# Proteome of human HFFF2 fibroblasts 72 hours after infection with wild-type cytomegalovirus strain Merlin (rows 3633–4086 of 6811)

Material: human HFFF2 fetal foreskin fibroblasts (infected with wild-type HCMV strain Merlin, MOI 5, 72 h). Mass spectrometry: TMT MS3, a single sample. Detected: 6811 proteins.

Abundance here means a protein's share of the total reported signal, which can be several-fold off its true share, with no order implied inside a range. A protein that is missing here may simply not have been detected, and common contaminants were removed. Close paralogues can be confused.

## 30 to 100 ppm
gene_name,description,matched_species
ABCC1,Multidrug resistance-associated protein 1,Homo sapiens
ABCD1,ATP-binding cassette sub-family D member 1,Homo sapiens
ABHD6,Monoacylglycerol lipase ABHD6,Homo sapiens
ACOT8,Acyl-coenzyme A thioesterase 8,Homo sapiens
ACP2,Lysosomal acid phosphatase,Homo sapiens
ACSF3,"Malonate--CoA ligase ACSF3, mitochondrial",Homo sapiens
ACSS2,"Acetyl-coenzyme A synthetase, cytoplasmic",Homo sapiens
ADAMTS1,A disintegrin and metalloproteinase with thrombospondin motifs 1,Homo sapiens
ADD3,Gamma-adducin,Homo sapiens
ADM,Pro-adrenomedullin,Homo sapiens
AGFG2,Arf-GAP domain and FG repeat-containing protein 2,Homo sapiens
AHCYL2,Adenosylhomocysteinase 3,Homo sapiens
AKT3,RAC-gamma serine/threonine-protein kinase,Homo sapiens
ALG1,Chitobiosyldiphosphodolichol beta-mannosyltransferase,Homo sapiens
AMOTL2,Angiomotin-like protein 2,Homo sapiens
ANAPC10,Anaphase-promoting complex subunit 10,Homo sapiens
ANKRD54,Ankyrin repeat domain-containing protein 54,Homo sapiens
ANTXR2,Anthrax toxin receptor 2,Homo sapiens
AP1S2,AP-1 complex subunit sigma-2,Homo sapiens
AP3M2,AP-3 complex subunit mu-2,Homo sapiens
APC,Adenomatous polyposis coli protein,Homo sapiens
ARID4A,AT-rich interactive domain-containing protein 4A,Homo sapiens
ARL8B,ADP-ribosylation factor-like protein 8B,Homo sapiens
ARMCX2,Armadillo repeat-containing X-linked protein 2,Homo sapiens
ARSB,Arylsulfatase B,Homo sapiens
AS3MT,Arsenite methyltransferase,Homo sapiens
ASCC2,Activating signal cointegrator 1 complex subunit 2,Homo sapiens
ASMTL,Probable bifunctional dTTP/UTP pyrophosphatase/methyltransferase protein,Homo sapiens
ATG4B,Cysteine protease ATG4B,Homo sapiens
ATL1,Atlastin-1,Homo sapiens
ATP11C,Phospholipid-transporting ATPase IG,Homo sapiens
ATP1B1,Sodium/potassium-transporting ATPase subunit beta-1,Homo sapiens
ATR,Serine/threonine-protein kinase ATR,Homo sapiens
ATRN,Attractin,Homo sapiens
B3GNT5,"Lactosylceramide 1,3-N-acetyl-beta-D-glucosaminyltransferase",Homo sapiens
BABAM2,BRISC and BRCA1-A complex member 2,Homo sapiens
BCS1L,Mitochondrial chaperone BCS1,Homo sapiens
BMI1,Polycomb complex protein BMI-1,Homo sapiens
BUB1B,Mitotic checkpoint serine/threonine-protein kinase BUB1 beta,Homo sapiens
C19orf53,Leydig cell tumor 10 kDa protein homolog,Homo sapiens
C1GALT1,Glycoprotein-N-acetylgalactosamine 3-beta-galactosyltransferase 1,Homo sapiens
C2orf49,Ashwin,Homo sapiens
C9orf78,Splicing factor C9orf78,Homo sapiens
CAPN5,Calpain-5,Homo sapiens
CASC3,Protein CASC3,Homo sapiens
CBX5,Chromobox protein homolog 5,Homo sapiens
CCDC9,Coiled-coil domain-containing protein 9,Homo sapiens
CDC34,Ubiquitin-conjugating enzyme E2 R1,Homo sapiens
CDC42EP4,Cdc42 effector protein 4,Homo sapiens
CDH11,Cadherin-11,Homo sapiens
CDK2,Cyclin-dependent kinase 2,Homo sapiens
CDK5RAP1,Mitochondrial tRNA methylthiotransferase CDK5RAP1,Homo sapiens
CENPE,Centromere-associated protein E,Homo sapiens
CEP170B,Centrosomal protein of 170 kDa protein B,Homo sapiens
CEP44,Centrosomal protein of 44 kDa,Homo sapiens
CFDP1,Craniofacial development protein 1,Homo sapiens
CHAF1B,Chromatin assembly factor 1 subunit B,Homo sapiens
CHD1L,Chromodomain-helicase-DNA-binding protein 1-like,Homo sapiens
CHLSN,Protein cholesin,Homo sapiens
CHMP4A,Charged multivesicular body protein 4a,Homo sapiens
CHPF2,Chondroitin sulfate glucuronyltransferase,Homo sapiens
CHTOP,Chromatin target of PRMT1 protein,Homo sapiens
COL18A1,Collagen alpha-1(XVIII) chain,Homo sapiens
COL4A1,Collagen alpha-1(IV) chain,Homo sapiens
COMMD3,COMM domain-containing protein 3,Homo sapiens
COMMD5,COMM domain-containing protein 5,Homo sapiens
COPZ1,Coatomer subunit zeta-1,Homo sapiens
CORO2B,Coronin-2B,Homo sapiens
CORO6,Coronin-6,Homo sapiens
CORO7,Coronin-7,Homo sapiens
COX6B1,Cytochrome c oxidase subunit 6B1,Homo sapiens
COX7A2L,"Cytochrome c oxidase subunit 7A2-like, mitochondrial",Homo sapiens
CPEB4,Cytoplasmic polyadenylation element-binding protein 4,Homo sapiens
CPOX,"Oxygen-dependent coproporphyrinogen-III oxidase, mitochondrial",Homo sapiens
CPSF3,Cleavage and polyadenylation specificity factor subunit 3,Homo sapiens
CREBBP,CREB-binding protein,Homo sapiens
CSGALNACT2,Chondroitin sulfate N-acetylgalactosaminyltransferase 2,Homo sapiens
CTSZ,Cathepsin Z,Homo sapiens
CUTA,Protein CutA,Homo sapiens
CYB5A,Cytochrome b5,Homo sapiens
CYGB,Cytoglobin,Homo sapiens
DAG1,Dystroglycan 1,Homo sapiens
DAZAP1,DAZ-associated protein 1,Homo sapiens
DBR1,Lariat debranching enzyme,Homo sapiens
DCAF8,DDB1- and CUL4-associated factor 8,Homo sapiens
DDA1,DET1- and DDB1-associated protein 1,Homo sapiens
DDRGK1,DDRGK domain-containing protein 1,Homo sapiens
DDX31,ATP-dependent DNA helicase DDX31,Homo sapiens
DDX60,Probable ATP-dependent RNA helicase DDX60,Homo sapiens
DENND10P1,Putative DENN domain-containing protein 10 B,Homo sapiens
DGKA,Diacylglycerol kinase alpha,Homo sapiens
DHPS,Deoxyhypusine synthase,Homo sapiens
DNAJB14,DnaJ homolog subfamily B member 14,Homo sapiens
DPF2,Zinc finger protein ubi-d4,Homo sapiens
DPH5,Diphthine methyl ester synthase,Homo sapiens
DR1,Protein Dr1,Homo sapiens
DRAP1,Dr1-associated corepressor,Homo sapiens
DSN1,Kinetochore-associated protein DSN1 homolog,Homo sapiens
DUSP12,Dual specificity protein phosphatase 12,Homo sapiens
DUSP3,Dual specificity protein phosphatase 3,Homo sapiens
DYSF,Dysferlin,Homo sapiens
ECI1,"Enoyl-CoA delta isomerase 1, mitochondrial",Homo sapiens
ECSIT,"Evolutionarily conserved signaling intermediate in Toll pathway, mitochondrial",Homo sapiens
ECT2,Protein ECT2,Homo sapiens
EDEM3,ER degradation-enhancing alpha-mannosidase-like protein 3,Homo sapiens
EEF1E1,Eukaryotic translation elongation factor 1 epsilon-1,Homo sapiens
EHMT1,Histone-lysine N-methyltransferase EHMT1,Homo sapiens
EHMT2,Histone-lysine N-methyltransferase EHMT2,Homo sapiens
ENDOG,"Endonuclease G, mitochondrial",Homo sapiens
ENPP1,Ectonucleotide pyrophosphatase/phosphodiesterase family member 1,Homo sapiens
EP400,E1A-binding protein p400,Homo sapiens
EPN2,Epsin-2,Homo sapiens
ERAL1,"GTPase Era, mitochondrial",Homo sapiens
ERI1,3'-5' exoribonuclease 1,Homo sapiens
ESS2,Splicing factor ESS-2 homolog,Homo sapiens
EXOG,"Nuclease EXOG, mitochondrial",Homo sapiens
EXOSC2,Exosome complex component RRP4,Homo sapiens
EZH2,Histone-lysine N-methyltransferase EZH2,Homo sapiens
FAM118B,Protein FAM118B,Homo sapiens
FAM162A,Protein FAM162A,Homo sapiens
FAM169A,Soluble lamin-associated protein of 75 kDa,Homo sapiens
FAP,Prolyl endopeptidase FAP,Homo sapiens
FBXW11,F-box/WD repeat-containing protein 11,Homo sapiens
FER,Tyrosine-protein kinase Fer,Homo sapiens
FGD4,"FYVE, RhoGEF and PH domain-containing protein 4",Homo sapiens
FIBP,Acidic fibroblast growth factor intracellular-binding protein,Homo sapiens
FKBP2,Peptidyl-prolyl cis-trans isomerase FKBP2,Homo sapiens
FN3K,Fructosamine-3-kinase,Homo sapiens
FN3KRP,Ketosamine-3-kinase,Homo sapiens
FUNDC2,FUN14 domain-containing protein 2,Homo sapiens
GABPA,GA-binding protein alpha chain,Homo sapiens
GALE,UDP-glucose 4-epimerase,Homo sapiens
GALNT1,Polypeptide N-acetylgalactosaminyltransferase 1,Homo sapiens
GALNT10,Polypeptide N-acetylgalactosaminyltransferase 10,Homo sapiens
GBP2,Guanylate-binding protein 2,Homo sapiens
GCLC,Glutamate--cysteine ligase catalytic subunit,Homo sapiens
GEMIN8,Gem-associated protein 8,Homo sapiens
GHITM,Growth hormone-inducible transmembrane protein,Homo sapiens
GIPC1,PDZ domain-containing protein GIPC1,Homo sapiens
GK,Glycerol kinase,Homo sapiens
GLA,Alpha-galactosidase A,Homo sapiens
GLYR1,Cytokine-like nuclear factor N-PAC,Homo sapiens
GMFB,Glia maturation factor beta,Homo sapiens
GMPR,GMP reductase 1,Homo sapiens
GNG12,Guanine nucleotide-binding protein G(I)/G(S)/G(O) subunit gamma-12,Homo sapiens
GNPTAB,N-acetylglucosamine-1-phosphotransferase subunits alpha/beta,Homo sapiens
GOSR1,Golgi SNAP receptor complex member 1,Homo sapiens
GPS2,G protein pathway suppressor 2,Homo sapiens
GPSM2,G-protein-signaling modulator 2,Homo sapiens
GPX1,Glutathione peroxidase 1,Homo sapiens
GPX7,Glutathione peroxidase 7,Homo sapiens
GREM1,Gremlin-1,Homo sapiens
GRPEL2,"GrpE protein homolog 2, mitochondrial",Homo sapiens
GSK3B,Glycogen synthase kinase-3 beta,Homo sapiens
GSPT2,Eukaryotic peptide chain release factor GTP-binding subunit ERF3B,Homo sapiens
GTF2H4,General transcription factor IIH subunit 4,Homo sapiens
GTF3C5,General transcription factor 3C polypeptide 5,Homo sapiens
GUF1,"Translation factor GUF1, mitochondrial",Homo sapiens
H1-2,Histone H1.2,Homo sapiens
HCCS,Holocytochrome c-type synthase,Homo sapiens
HECTD4,Probable E3 ubiquitin-protein ligase HECTD4,Homo sapiens
HIVEP2,Transcription factor HIVEP2,Homo sapiens
HMGCR,3-hydroxy-3-methylglutaryl-coenzyme A reductase,Homo sapiens
HPCAL1,Hippocalcin-like protein 1,Homo sapiens
HPS3,BLOC-2 complex member HPS3,Homo sapiens
HSD17B11,Estradiol 17-beta-dehydrogenase 11,Homo sapiens
HSPA6,Heat shock 70 kDa protein 6,Homo sapiens
HTRA2,"Serine protease HTRA2, mitochondrial",Homo sapiens
IAH1,Isoamyl acetate-hydrolyzing esterase 1 homolog,Homo sapiens
IFI35,Interferon-induced 35 kDa protein,Homo sapiens
IMP3,U3 small nucleolar ribonucleoprotein protein IMP3,Homo sapiens
INCENP,Inner centromere protein,Homo sapiens
INTS11,Integrator complex subunit 11,Homo sapiens
INTS14,Integrator complex subunit 14,Homo sapiens
INTS3,Integrator complex subunit 3,Homo sapiens
INTS7,Integrator complex subunit 7,Homo sapiens
IQGAP3,Ras GTPase-activating-like protein IQGAP3,Homo sapiens
IRF2BPL,Probable E3 ubiquitin-protein ligase IRF2BPL,Homo sapiens
IRF3,Interferon regulatory factor 3,Homo sapiens
ITPA,Inosine triphosphate pyrophosphatase,Homo sapiens
ITPK1,Inositol-tetrakisphosphate 1-kinase,Homo sapiens
IWS1,Protein IWS1 homolog,Homo sapiens
KATNB1,Katanin p80 WD40 repeat-containing subunit B1,Homo sapiens
KCTD5,BTB/POZ domain-containing protein KCTD5,Homo sapiens
KIF15,Kinesin-like protein KIF15,Homo sapiens
KMT2A,Histone-lysine N-methyltransferase 2A,Homo sapiens
KPNA1,Importin subunit alpha-5,Homo sapiens
KPNA6,Importin subunit alpha-7,Homo sapiens
L2HGDH,"L-2-hydroxyglutarate dehydrogenase, mitochondrial",Homo sapiens
LAMTOR2,Ragulator complex protein LAMTOR2,Homo sapiens
LARP4,La-related protein 4,Homo sapiens
LARP6,La-related protein 6,Homo sapiens
LAS1L,Ribosomal biogenesis protein LAS1L,Homo sapiens
LCLAT1,Lysocardiolipin acyltransferase 1,Homo sapiens
LGALS8,Galectin-8,Homo sapiens
LGMN,Legumain,Homo sapiens
LMF2,Lipase maturation factor 2,Homo sapiens
LRCH4,Leucine-rich repeat and calponin homology domain-containing protein 4,Homo sapiens
LSM12,Protein LSM12,Homo sapiens
LSM14B,Protein LSM14 homolog B,Homo sapiens
LSM7,U6 snRNA-associated Sm-like protein LSm7,Homo sapiens
LUM,Lumican,Homo sapiens
LYPLAL1,Lysophospholipase-like protein 1,Homo sapiens
MAEA,E3 ubiquitin-protein transferase MAEA,Homo sapiens
MAGED1,Melanoma-associated antigen D1,Homo sapiens
MANBA,Beta-mannosidase,Homo sapiens
MAP2K4,Dual specificity mitogen-activated protein kinase kinase 4,Homo sapiens
MAP3K4,Mitogen-activated protein kinase kinase kinase 4,Homo sapiens
MAP7D3,MAP7 domain-containing protein 3,Homo sapiens
MAPK8,Mitogen-activated protein kinase 8,Homo sapiens
MASTL,Serine/threonine-protein kinase greatwall,Homo sapiens
MBD2,Methyl-CpG-binding domain protein 2,Homo sapiens
MBNL1,Muscleblind-like protein 1,Homo sapiens
MCAT,"Malonyl-CoA-acyl carrier protein transacylase, mitochondrial",Homo sapiens
MECR,"Enoyl-[acyl-carrier-protein] reductase, mitochondrial",Homo sapiens
MED17,Mediator of RNA polymerase II transcription subunit 17,Homo sapiens
MED25,Mediator of RNA polymerase II transcription subunit 25,Homo sapiens
MGAT1,"Alpha-1,3-mannosyl-glycoprotein 2-beta-N-acetylglucosaminyltransferase",Homo sapiens
MGLL,Monoglyceride lipase,Homo sapiens
MGME1,Mitochondrial genome maintenance exonuclease 1,Homo sapiens
MICU2,"Calcium uptake protein 2, mitochondrial",Homo sapiens
MLH1,DNA mismatch repair protein Mlh1,Homo sapiens
MLYCD,"Malonyl-CoA decarboxylase, mitochondrial",Homo sapiens
MMAB,Corrinoid adenosyltransferase MMAB,Homo sapiens
MORC3,MORC family CW-type zinc finger protein 3,Homo sapiens
MRPL28,Large ribosomal subunit protein bL28m,Homo sapiens
MRPL32,Large ribosomal subunit protein bL32m,Homo sapiens
MRPL45,Large ribosomal subunit protein mL45,Homo sapiens
MRPL58,Large ribosomal subunit protein mL62,Homo sapiens
MRPS2,Small ribosomal subunit protein uS2m,Homo sapiens
MRPS23,Small ribosomal subunit protein mS23,Homo sapiens
MRPS34,Small ribosomal subunit protein mS34,Homo sapiens
MRPS6,Small ribosomal subunit protein bS6m,Homo sapiens
MTCL2,Microtubule cross-linking factor 2,Homo sapiens
MTHFS,5-formyltetrahydrofolate cyclo-ligase,Homo sapiens
MTMR2,"Phosphatidylinositol-3,5-bisphosphate 3-phosphatase MTMR2",Homo sapiens
MTX1,Metaxin-1,Homo sapiens
MVB12A,Multivesicular body subunit 12A,Homo sapiens
MYCBP,c-Myc-binding protein,Homo sapiens
MYEF2,Myelin expression factor 2,Homo sapiens
MYG1,MYG1 exonuclease,Homo sapiens
MYL9,Myosin regulatory light polypeptide 9,Homo sapiens
MYPN,Myopalladin,Homo sapiens
N4BP1,NEDD4-binding protein 1,Homo sapiens
NCAPH,Condensin complex subunit 2,Homo sapiens
NCKAP5L,Nck-associated protein 5-like,Homo sapiens
NCOR1,Nuclear receptor corepressor 1,Homo sapiens
NDC80,Kinetochore protein NDC80 homolog,Homo sapiens
NDUFA8,NADH dehydrogenase [ubiquinone] 1 alpha subcomplex subunit 8,Homo sapiens
NDUFAF4,NADH dehydrogenase [ubiquinone] 1 alpha subcomplex assembly factor 4,Homo sapiens
NDUFB7,NADH dehydrogenase [ubiquinone] 1 beta subcomplex subunit 7,Homo sapiens
NDUFB9,NADH dehydrogenase [ubiquinone] 1 beta subcomplex subunit 9,Homo sapiens
NDUFS4,"NADH dehydrogenase [ubiquinone] iron-sulfur protein 4, mitochondrial",Homo sapiens
NELFA,Negative elongation factor A,Homo sapiens
NELFB,Negative elongation factor B,Homo sapiens
NELFCD,Negative elongation factor C/D,Homo sapiens
NEMP1,Nuclear envelope integral membrane protein 1,Homo sapiens
NEO1,Neogenin,Homo sapiens
NHLRC3,NHL repeat-containing protein 3,Homo sapiens
NIPSNAP1,Protein NipSnap homolog 1,Homo sapiens
NIPSNAP3A,Protein NipSnap homolog 3A,Homo sapiens
NME4,"Nucleoside diphosphate kinase, mitochondrial",Homo sapiens
NMI,N-myc-interactor,Homo sapiens
NOL10,Nucleolar protein 10,Homo sapiens
NOTCH2,Neurogenic locus notch homolog protein 2,Homo sapiens
NSMAF,Protein FAN,Homo sapiens
NUDT4,Diphosphoinositol polyphosphate phosphohydrolase 2,Homo sapiens
NUMB,Protein numb homolog,Homo sapiens
NUP35,Nucleoporin NUP35,Homo sapiens
NVL,Nuclear valosin-containing protein-like,Homo sapiens
OCIAD2,OCIA domain-containing protein 2,Homo sapiens
OGFR,Opioid growth factor receptor,Homo sapiens
OPLAH,5-oxoprolinase,Homo sapiens
ORC5,Origin recognition complex subunit 5,Homo sapiens
PAIP2,Polyadenylate-binding protein-interacting protein 2,Homo sapiens
PAM16,Mitochondrial import inner membrane translocase subunit TIM16,Homo sapiens
PAPOLA,Poly(A) polymerase alpha,Homo sapiens
PARVB,Beta-parvin,Homo sapiens
PCID2,PCI domain-containing protein 2,Homo sapiens
PDE5A,"cGMP-specific 3',5'-cyclic phosphodiesterase",Homo sapiens
PELO,Protein pelota homolog,Homo sapiens
PHIP,PH-interacting protein,Homo sapiens
PHKG2,"Phosphorylase b kinase gamma catalytic chain, liver/testis isoform",Homo sapiens
PIBF1,Progesterone-induced-blocking factor 1,Homo sapiens
PIEZO1,Piezo-type mechanosensitive ion channel component 1,Homo sapiens
PITHD1,PITH domain-containing protein 1,Homo sapiens
PLD1,Phospholipase D1,Homo sapiens
PLEKHM2,Pleckstrin homology domain-containing family M member 2,Homo sapiens
PM20D2,Xaa-Arg dipeptidase,Homo sapiens
PNPLA8,Calcium-independent phospholipase A2-gamma,Homo sapiens
POGLUT2,Protein O-glucosyltransferase 2,Homo sapiens
POLR1B,DNA-directed RNA polymerase I subunit RPA2,Homo sapiens
POLR1G,DNA-directed RNA polymerase I subunit RPA34,Homo sapiens
POLR2H,"DNA-directed RNA polymerases I, II, and III subunit RPABC3",Homo sapiens
POP4,Ribonuclease P protein subunit p29,Homo sapiens
POSTN,Periostin,Homo sapiens
PPHLN1,Periphilin-1,Homo sapiens
PPP1CA,Serine/threonine-protein phosphatase PP1-alpha catalytic subunit,Homo sapiens
PPP1R37,Protein phosphatase 1 regulatory subunit 37,Homo sapiens
PPP4C,Serine/threonine-protein phosphatase 4 catalytic subunit,Homo sapiens
PPP6R1,Serine/threonine-protein phosphatase 6 regulatory subunit 1,Homo sapiens
PPP6R2,Serine/threonine-protein phosphatase 6 regulatory subunit 2,Homo sapiens
PRELID1,"PRELI domain-containing protein 1, mitochondrial",Homo sapiens
PREX1,"Phosphatidylinositol 3,4,5-trisphosphate-dependent Rac exchanger 1 protein",Homo sapiens
PRKAB1,5'-AMP-activated protein kinase subunit beta-1,Homo sapiens
PRKAB2,5'-AMP-activated protein kinase subunit beta-2,Homo sapiens
PRKACA,cAMP-dependent protein kinase catalytic subunit alpha,Homo sapiens
PRKG1,cGMP-dependent protein kinase 1,Homo sapiens
PRORP,Mitochondrial ribonuclease P catalytic subunit,Homo sapiens
PRPF18,Pre-mRNA-splicing factor 18,Homo sapiens
PRXL2A,Peroxiredoxin-like 2A,Homo sapiens
PSG3,Pregnancy-specific beta-1-glycoprotein 3,Homo sapiens
PSME3IP1,PSME3-interacting protein,Homo sapiens
PTEN,"Phosphatidylinositol 3,4,5-trisphosphate 3-phosphatase and dual-specificity protein phosphatase PTEN",Homo sapiens
PXK,PX domain-containing protein kinase-like protein,Homo sapiens
QSOX1,Sulfhydryl oxidase 1,Homo sapiens
RAB21,Ras-related protein Rab-21,Homo sapiens
RAB29,Ras-related protein Rab-7L1,Homo sapiens
RAB31,Ras-related protein Rab-31,Homo sapiens
RAB4B,Ras-related protein Rab-4B,Homo sapiens
RABIF,Guanine nucleotide exchange factor MSS4,Homo sapiens
RABL3,Rab-like protein 3,Homo sapiens
RABL6,Rab-like protein 6,Homo sapiens
RASSF1,Ras association domain-containing protein 1,Homo sapiens
RBFOX2,RNA binding protein fox-1 homolog 2,Homo sapiens
RBM10,RNA-binding protein 10,Homo sapiens
RBM33,RNA-binding protein 33,Homo sapiens
RBMS2,"RNA-binding motif, single-stranded-interacting protein 2",Homo sapiens
RC3H1,Roquin-1,Homo sapiens
RCL1,RNA 3'-terminal phosphate cyclase-like protein,Homo sapiens
RCOR1,REST corepressor 1,Homo sapiens
RDH13,Retinol dehydrogenase 13,Homo sapiens
RDH14,Retinol dehydrogenase 14,Homo sapiens
RECQL5,ATP-dependent DNA helicase Q5,Homo sapiens
REEP3,Receptor expression-enhancing protein 3,Homo sapiens
REPS1,RalBP1-associated Eps domain-containing protein 1,Homo sapiens
RILPL1,RILP-like protein 1,Homo sapiens
RL13,Membrane protein RL13,Human cytomegalovirus
RNASET2,Ribonuclease T2,Homo sapiens
RNF113A,E3 ubiquitin-protein ligase RNF113A,Homo sapiens
RNF25,E3 ubiquitin-protein ligase RNF25,Homo sapiens
RP9,Retinitis pigmentosa 9 protein,Homo sapiens
RPL22L1,Ribosomal protein eL22-like,Homo sapiens
RPRD1A,Regulation of nuclear pre-mRNA domain-containing protein 1A,Homo sapiens
RPS19BP1,Active regulator of SIRT1,Homo sapiens
RPS29,Small ribosomal subunit protein uS14,Homo sapiens
RSBN1L,Lysine-specific demethylase RSBN1L,Homo sapiens
RTF2,Replication termination factor 2,Homo sapiens
RUFY3,Protein RUFY3,Homo sapiens
SAT2,Thialysine N-epsilon-acetyltransferase,Homo sapiens
SCAF11,Protein SCAF11,Homo sapiens
SCCPDH,Saccharopine dehydrogenase-like oxidoreductase,Homo sapiens
SCO1,"Protein SCO1 homolog, mitochondrial",Homo sapiens
SCRN2,Secernin-2,Homo sapiens
SEMA3B,Semaphorin-3B,Homo sapiens
SETD2,Histone-lysine N-methyltransferase SETD2,Homo sapiens
SH2D4A,SH2 domain-containing protein 4A,Homo sapiens
SH3RF1,E3 ubiquitin-protein ligase SH3RF1,Homo sapiens
SHMT1,"Serine hydroxymethyltransferase, cytosolic",Homo sapiens
SHROOM3,Protein Shroom3,Homo sapiens
SIL1,Nucleotide exchange factor SIL1,Homo sapiens
SIN3B,Paired amphipathic helix protein Sin3b,Homo sapiens
SIPA1,Signal-induced proliferation-associated protein 1,Homo sapiens
SIRT2,NAD-dependent protein deacetylase sirtuin-2,Homo sapiens
SKIC8,Superkiller complex protein 8,Homo sapiens
SLC12A4,Solute carrier family 12 member 4,Homo sapiens
SLC17A5,Sialin,Homo sapiens
SLC44A2,Choline transporter-like protein 2,Homo sapiens
SLC4A2,Anion exchange protein 2,Homo sapiens
SLU7,Pre-mRNA-splicing factor SLU7,Homo sapiens
SMAD3,Mothers against decapentaplegic homolog 3,Homo sapiens
SMG5,Nonsense-mediated mRNA decay factor SMG5,Homo sapiens
SMG6,Telomerase-binding protein EST1A,Homo sapiens
SMG9,Nonsense-mediated mRNA decay factor SMG9,Homo sapiens
SMN1,Survival motor neuron protein,Homo sapiens
SMURF2,E3 ubiquitin-protein ligase SMURF2,Homo sapiens
SMYD2,N-lysine methyltransferase SMYD2,Homo sapiens
SNRPD1,Small nuclear ribonucleoprotein Sm D1,Homo sapiens
SNX33,Sorting nexin-33,Homo sapiens
SNX7,Sorting nexin-7,Homo sapiens
SOWAHC,Ankyrin repeat domain-containing protein SOWAHC,Homo sapiens
SPTY2D1,Protein SPT2 homolog,Homo sapiens
SQLE,Squalene monooxygenase,Homo sapiens
SSH3,Protein phosphatase Slingshot homolog 3,Homo sapiens
STAT6,Signal transducer and activator of transcription 6,Homo sapiens
STRN4,Striatin-4,Homo sapiens
STX7,Syntaxin-7,Homo sapiens
STX8,Syntaxin-8,Homo sapiens
SULF1,Extracellular sulfatase Sulf-1,Homo sapiens
SYNPO2,Synaptopodin-2,Homo sapiens
SZRD1,SUZ RNA-binding domain-containing,Homo sapiens
TACO1,Translational activator of cytochrome c oxidase 1,Homo sapiens
TANGO6,Transport and Golgi organization protein 6 homolog,Homo sapiens
TAP1,Antigen peptide transporter 1,Homo sapiens
TASOR,Protein TASOR,Homo sapiens
TBC1D8B,TBC1 domain family member 8B,Homo sapiens
TBX3,T-box transcription factor TBX3,Homo sapiens
TCEAL4,Transcription elongation factor A protein-like 4,Homo sapiens
TFCP2,Alpha-globin transcription factor CP2,Homo sapiens
TGFB1I1,Transforming growth factor beta-1-induced transcript 1 protein,Homo sapiens
TIMM13,Mitochondrial import inner membrane translocase subunit Tim13,Homo sapiens
TIMMDC1,"Complex I assembly factor TIMMDC1, mitochondrial",Homo sapiens
TMA16,Translation machinery-associated protein 16,Homo sapiens
TMEM230,Transmembrane protein 230,Homo sapiens
TNFAIP1,BTB/POZ domain-containing adapter for CUL3-mediated RhoA degradation protein 2,Homo sapiens
TOLLIP,Toll-interacting protein,Homo sapiens
TOMM22,Mitochondrial import receptor subunit TOM22 homolog,Homo sapiens
TOR1A,Torsin-1A,Homo sapiens
TRAPPC2L,Trafficking protein particle complex subunit 2-like protein,Homo sapiens
TRAPPC6B,Trafficking protein particle complex subunit 6B,Homo sapiens
TRIM26,Tripartite motif-containing protein 26,Homo sapiens
TRIM3,Tripartite motif-containing protein 3,Homo sapiens
TRIM32,E3 ubiquitin-protein ligase TRIM32,Homo sapiens
TRIM47,E3 ubiquitin-protein ligase TRIM47,Homo sapiens
TTC38,Tetratricopeptide repeat protein 38,Homo sapiens
TTC4,Tetratricopeptide repeat protein 4,Homo sapiens
TTK,Dual specificity protein kinase TTK,Homo sapiens
TUSC3,Dolichyl-diphosphooligosaccharide--protein glycosyltransferase subunit TUSC3,Homo sapiens
TUT4,Terminal uridylyltransferase 4,Homo sapiens
UBE2D3,Ubiquitin-conjugating enzyme E2 D3,Homo sapiens
UBE2F,NEDD8-conjugating enzyme UBE2F,Homo sapiens
UBE2J1,Ubiquitin-conjugating enzyme E2 J1,Homo sapiens
UEVLD,Ubiquitin-conjugating enzyme E2 variant 3,Homo sapiens
UL22A,Glycoprotein UL22A,Human cytomegalovirus
UL33,G-protein coupled receptor homolog UL33,Human cytomegalovirus
ULBP2,UL16-binding protein 2,Homo sapiens
US27,Envelope glycoprotein US27,Human cytomegalovirus
US8,Membrane glycoprotein US8,Human cytomegalovirus
USE1,Vesicle transport protein USE1,Homo sapiens
USP11,Ubiquitin carboxyl-terminal hydrolase 11,Homo sapiens
USP19,Ubiquitin carboxyl-terminal hydrolase 19,Homo sapiens
USP25,Ubiquitin carboxyl-terminal hydrolase 25,Homo sapiens
USP34,Ubiquitin carboxyl-terminal hydrolase 34,Homo sapiens
UTP18,U3 small nucleolar RNA-associated protein 18 homolog,Homo sapiens
VIPAS39,Spermatogenesis-defective protein 39 homolog,Homo sapiens
VTI1B,Vesicle transport through interaction with t-SNAREs homolog 1B,Homo sapiens
WASF1,Actin-binding protein WASF1,Homo sapiens
WBP2,WW domain-binding protein 2,Homo sapiens
WDR47,WD repeat-containing protein 47,Homo sapiens
WDR62,WD repeat-containing protein 62,Homo sapiens
WDR91,WD repeat-containing protein 91,Homo sapiens
WIPI2,WD repeat domain phosphoinositide-interacting protein 2,Homo sapiens
WNK1,Serine/threonine-protein kinase WNK1,Homo sapiens
WRNIP1,ATPase WRNIP1,Homo sapiens
XRCC4,DNA repair protein XRCC4,Homo sapiens
YES1,Tyrosine-protein kinase Yes,Homo sapiens
ZBTB7A,Zinc finger and BTB domain-containing protein 7A,Homo sapiens
ZFYVE19,Abscission/NoCut checkpoint regulator,Homo sapiens
ZMYM3,Zinc finger MYM-type protein 3,Homo sapiens
ZMYM4,Zinc finger MYM-type protein 4,Homo sapiens
ZNF281,Zinc finger protein 281,Homo sapiens
ZNF609,Zinc finger protein 609,Homo sapiens
ZNF706,Zinc finger protein 706,Homo sapiens
ZNF800,Zinc finger protein 800,Homo sapiens